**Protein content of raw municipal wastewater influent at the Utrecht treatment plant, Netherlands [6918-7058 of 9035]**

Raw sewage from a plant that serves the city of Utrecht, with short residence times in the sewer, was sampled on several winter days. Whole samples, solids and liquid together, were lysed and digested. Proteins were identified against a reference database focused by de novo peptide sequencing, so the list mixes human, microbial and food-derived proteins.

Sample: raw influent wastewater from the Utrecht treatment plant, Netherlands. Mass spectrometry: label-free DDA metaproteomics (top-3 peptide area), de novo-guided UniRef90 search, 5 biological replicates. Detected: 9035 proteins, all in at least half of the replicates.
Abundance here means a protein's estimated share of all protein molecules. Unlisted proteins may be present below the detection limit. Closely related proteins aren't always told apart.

* UniRef100_UPI00082468CC bifunctional aconitate hydratase 2/2-methylisocitrate dehydratase	5.1 ppm
* UniRef90_UPI0025EF9158 rubredoxin-like domain-containing protein	5.1 ppm
* UniRef100_UPI00097F7428 DNA-directed RNA polymerase subunit alpha	5.1 ppm, seen in 4 of 5
* CELA3B Chymotrypsin-like elastase family member 3B from Homo sapiens	5.1 ppm
* tuf Elongation factor Tu from Jeotgalibaca dankookensis	5.1 ppm
* A0A522SC13 Glyceraldehyde-3-phosphate dehydrogenase	5.1 ppm
* UniRef90_UPI002E1BBF8B flagellin Hag	5.1 ppm, seen in 4 of 5
* pnp Polyribonucleotide nucleotidyltransferase from Polaromonas vacuolata	5.1 ppm
* UniRef90_UPI00260B42B7 chaperonin GroEL	5.1 ppm, seen in 3 of 5
* UniRef100_UPI0005A78875 trigger factor	5 ppm
* SAMN02745977_00239 Alcohol dehydrogenase from Brachymonas denitrificans	5 ppm
* DWY11_03140 Polygalacturonase from Segatella copri	5 ppm
* A0A1J5KNW2 Glutamate dehydrogenase	5 ppm, seen in 4 of 5
* guaB Inosine-5'-monophosphate dehydrogenase from Aeromonas hydrophila	5 ppm
* UniRef90_UPI000EF70132 IMP dehydrogenase	5 ppm
* guaB Inosine-5'-monophosphate dehydrogenase from Tolumonas auensis	5 ppm
* A0A9E8X6T6 2-iminobutanoate/2-iminopropanoate deaminase	5 ppm
* gap Glyceraldehyde-3-phosphate dehydrogenase from Hallella mizrahii	5 ppm
* HMPREF9140_01879 Succinate dehydrogenase or fumarate reductase flavoprotein subunit from Prevotella micans	5 ppm
* A0A9D5RIV3 Chaperonin GroEL	5 ppm
* UniRef100_UPI00259BE44C 30S ribosomal protein S11	5 ppm
* rpsK Small ribosomal subunit protein uS11 from Phocaeicola vulgatus	5 ppm
* rpsK Small ribosomal subunit protein uS11 from Candidatus Caccoplasma intestinavium	5 ppm
* rpsK Small ribosomal subunit protein uS11 from Bacteroides coprosuis	5 ppm
* UniRef90_UPI00272C8728 30S ribosomal protein S11	5 ppm
* nifJ Pyruvate:ferredoxin (Flavodoxin) oxidoreductase from Candidatus Prevotella avicola	5 ppm, seen in 4 of 5
* UniRef100_UPI00249EE0EE formate C-acetyltransferase	5 ppm
* MYH3 Myosin-3 from Homo sapiens	5 ppm
* GKD68_23070 Phosphoenolpyruvate carboxykinase (ATP) from Parabacteroides distasonis	5 ppm
* UniRef90_UPI001D55231E chaperonin GroEL	5 ppm
* A0A966U1Z0 Aconitate hydratase B	5 ppm
* UniRef90_UPI0005ED5C46 DNA-directed RNA polymerase subunit beta'	5 ppm
* GJQ69_00365 NIF system FeS cluster assembly NifU N-terminal domain-containing protein from Caproicibacterium lactatifermentans	5 ppm
* tuf Elongation factor Tu from Marinococcus luteus	5 ppm
* A0A1C6D3K5 Phosphoenolpyruvate carboxykinase (ATP)	5 ppm
* UniRef90_UPI000BA2132C OmpA family protein	5 ppm, seen in 4 of 5
* UniRef90_UPI000450B4C5 protein-export chaperone SecB	5 ppm
* rpsI Small ribosomal subunit protein uS9 from Ralstonia nicotianae	5 ppm, seen in 4 of 5
* UniRef90_UPI0018E018AB DEAD/DEAH box helicase	5 ppm
* UniRef90_UPI0027BB0385 50S ribosomal protein L7/L12	5 ppm, seen in 4 of 5
* CG-4 Beta-conglycinin beta subunit 1 from Glycine max	5 ppm
* UniRef100_UPI001B320772 phosphoenolpyruvate-protein phosphotransferase PtsI	5 ppm
* UniRef100_UPI0029DB3005 phosphoenolpyruvate-protein phosphotransferase PtsI	5 ppm
* UniRef100_UPI00244A61C3 phosphoenolpyruvate-protein phosphotransferase PtsI	5 ppm
* UniRef100_UPI0029D812E5 phosphoenolpyruvate-protein phosphotransferase PtsI	5 ppm
* UniRef100_UPI00069AF147 phosphoenolpyruvate-protein phosphotransferase PtsI	5 ppm
* A0A1C5SMT4 Flagellin	5 ppm
* B0174_03315 Band 7 domain-containing protein from Arcobacter caeni	4.9 ppm
* rplW Large ribosomal subunit protein uL23 from Trichococcus ilyis	4.9 ppm
* A0A8E0V6A9 Sugar ABC transporter substrate-binding protein	4.9 ppm
* A0A3D1JNW9 3-isopropylmalate dehydrogenase	4.9 ppm, seen in 4 of 5
* leuB 3-isopropylmalate dehydrogenase from Acidovorax temperans	4.9 ppm, seen in 4 of 5
* rpsU Small ribosomal subunit protein bS21 from Aliarcobacter cryaerophilus	4.9 ppm
* A0A7K3H2G3 AfsR/SARP family transcriptional regulator	4.9 ppm, seen in 4 of 5
* H8790_00040 ABC transporter substrate-binding protein from Oscillibacter hominis	4.9 ppm
* A0A1H6TFD4 Fructose-bisphosphate aldolase class II	4.9 ppm, seen in 3 of 5
* UniRef90_UPI0008649189 diabody protein	4.9 ppm, seen in 4 of 5
* RMQ68_09015 Porin from Arcobacter sp. AZ-2023	4.9 ppm
* A0A2R7QG06 Oligopeptide ABC transporter substrate-binding protein OppA	4.9 ppm
* CJF24_02875 Oligopeptide ABC transporter substrate-binding protein OppA from Aeromonas veronii	4.9 ppm
* HMPREF1168_03549 Solute-binding protein family 5 domain-containing protein from Aeromonas veronii	4.9 ppm
* S6BGD6 IgG L chain from Homo sapiens	4.9 ppm, seen in 4 of 5
* A0A669Q3N8 Myosin binding protein C fast type from Phasianus colchicus	4.9 ppm
* gdhA Glutamate dehydrogenase from Vescimonas coprocola	4.9 ppm
* DKFZp686I15212 Ig-like domain-containing protein from Homo sapiens	4.9 ppm
* F994_00422 Histone-like protein H-NS C-terminal domain-containing protein from Acinetobacter bohemicus	4.9 ppm
* IAA55_00370 Electron transfer flavoprotein subunit alpha/FixB family protein from Candidatus Pullilachnospira gallistercoris	4.9 ppm
* UniRef90_UPI0024ADC87E DNA-directed RNA polymerase subunit beta'	4.9 ppm
* A0A417L4K0 SusC/RagA family TonB-linked outer membrane protein	4.9 ppm
* tef1 Elongation factor 1-alpha from Sarcopodium macalpinei	4.9 ppm
* Tpal_529 DNA-binding protein HU from Trichococcus palustris	4.9 ppm
* A0A943UQY9 Phosphoserine aminotransferase	4.9 ppm
* UniRef100_UPI000E4890A2 phosphopyruvate hydratase	4.9 ppm
* UniRef100_UPI000E538659 phosphopyruvate hydratase	4.9 ppm
* eno Enolase from Phocaeicola vulgatus	4.9 ppm
* UniRef100_UPI002164F24E phosphopyruvate hydratase	4.9 ppm
* UniRef100_UPI001C2C0C82 phosphopyruvate hydratase	4.9 ppm
* UniRef100_UPI000E4A0618 phosphopyruvate hydratase	4.9 ppm
* dnaK Chaperone protein DnaK from Denitromonas halophila	4.9 ppm, seen in 4 of 5
* A0A145WNX7 enoyl-CoA hydratase	4.8 ppm
* UniRef90_UPI0013CFA9AC xylose isomerase	4.8 ppm
* KRT19 Keratin, type I cytoskeletal 19 from Homo sapiens	4.8 ppm
* R5WN74 L-fucose isomerase	4.8 ppm, seen in 3 of 5
* H4P12_16945 Alpha/beta hydrolase from Paracoccus amoyensis	4.8 ppm
* UniRef100_UPI0028573DEE L-asparaginase 2	4.8 ppm
* UniRef100_UPI001C60D574 L-asparaginase 2	4.8 ppm
* UniRef100_UPI00259DD863 L-asparaginase 2	4.8 ppm
* LOC125511668 Beta-amylase from Triticum urartu	4.8 ppm
* UniRef90_UPI001D05E0E7 hypothetical protein	4.8 ppm, seen in 4 of 5
* A0A951YZH2 Fumarate hydratase class I	4.8 ppm
* A0A7X8QIE4 Chaperone protein DnaK	4.8 ppm
* UniRef90_UPI002B214576 ABC transporter ATP-binding protein	4.8 ppm
* H0I39_11465 Catalase from Ottowia beijingensis	4.8 ppm, seen in 4 of 5
* F3F25_07290 Type IV secretion protein Rhs from Bacteroides ovatus	4.8 ppm
* MYH4 Myosin-4 from Pongo abelii	4.8 ppm, seen in 3 of 5
* UniRef90_UPI00083B76C0 acetate--CoA ligase	4.8 ppm, seen in 4 of 5
* tuf Elongation factor Tu from Clostridium fermenticellae	4.8 ppm
* A0A6H2FC15 Large ribosomal subunit protein uL3	4.8 ppm
* cyoA Ubiquinol oxidase subunit 2 from Acinetobacter terrae	4.8 ppm
* UniRef90_UPI001CB31D6D elongation factor Tu	4.8 ppm, seen in 4 of 5
* UniRef90_UPI00237DC6F7 Dps family protein	4.8 ppm
* gap Glyceraldehyde-3-phosphate dehydrogenase from Merdimmobilis hominis	4.8 ppm
* ileS Isoleucine--tRNA ligase from Aliarcobacter vitoriensis	4.8 ppm
* CG710_006160 Electron transfer flavoprotein subunit alpha/FixB family protein from Lachnotalea glycerini	4.8 ppm
* rplL Large ribosomal subunit protein bL12 from Pseudomonas fluorescens	4.8 ppm, seen in 3 of 5
* ef1a Elongation factor Tu from Dialister micraerophilus	4.8 ppm
* A0A7L8V546 Nitrogen fixation protein NifU	4.8 ppm
* pckA Phosphoenolpyruvate carboxykinase (ATP) from Mucinivorans hirudinis	4.8 ppm
* UniRef90_UPI001FAFAB86 molecular chaperone DnaK	4.7 ppm
* E0H85_04345 Phasin family protein from Acinetobacter terrae	4.7 ppm
* A0A7X9PE96 Pyruvate:ferredoxin (Flavodoxin) oxidoreductase	4.7 ppm
* gdhA Glutamate dehydrogenase from Segatella buccae	4.7 ppm
* A0A143YG43 Chaperonin GroEL	4.7 ppm
* UniRef90_UPI0030804B12 hypothetical protein	4.7 ppm
* UniRef90_UPI00159CE97E Fab 54-4H03 light chain	4.7 ppm, seen in 3 of 5
* A0A1N6TUB4 Autonomous glycyl radical cofactor	4.7 ppm
* UniRef90_UPI00048F6A38 aspartate-semialdehyde dehydrogenase	4.7 ppm
* A0A1G6ACI4 Aspartate-semialdehyde dehydrogenase	4.7 ppm
* A0A5J6QEI3 Elongation factor Tu	4.7 ppm
* A0A7X6HV98 Transcription termination factor Rho	4.7 ppm
* K0I5E3 30S ribosomal protein S1	4.7 ppm
* UniRef90_UPI0019196780 hypothetical protein	4.7 ppm, seen in 3 of 5
* A0A7V5BEA9 Protein RecA	4.7 ppm
* UniRef90_UPI0006D78076 recombinase RecA	4.7 ppm
* A0A1C6D1V9 Protein RecA	4.7 ppm
* A0A928RHF1 Protein RecA	4.7 ppm
* A0A928NJR9 Protein RecA	4.7 ppm
* A0A928IGV9 Protein RecA	4.7 ppm
* recA Protein RecA from Clostridium perfringens	4.7 ppm
* pflB Formate acetyltransferase 1 from Escherichia coli	4.7 ppm
* UniRef90_UPI00191B5829 isocitrate lyase	4.7 ppm, seen in 3 of 5
* PSMA6 Proteasome subunit alpha type-6 from Homo sapiens	4.7 ppm
* A0A9D5TFS3 Sugar kinase	4.7 ppm
* atpA ATP synthase subunit alpha from Dialister micraerophilus	4.7 ppm
* rplS Large ribosomal subunit protein bL19 from Simplicispira suum	4.7 ppm
* UniRef90_UPI00073BD3D1 porin	4.7 ppm, seen in 3 of 5
* A0AAE7YKG3 Outer membrane protein N	4.7 ppm, seen in 3 of 5
* C6X616 RNA-binding protein	4.7 ppm, seen in 4 of 5
* R7PAC2 ATP synthase subunit beta	4.7 ppm, seen in 4 of 5
* H0BT00 Cell surface protein	4.7 ppm, seen in 4 of 5
* pgk Phosphoglycerate kinase from Flavobacterium beibuense	4.7 ppm, seen in 4 of 5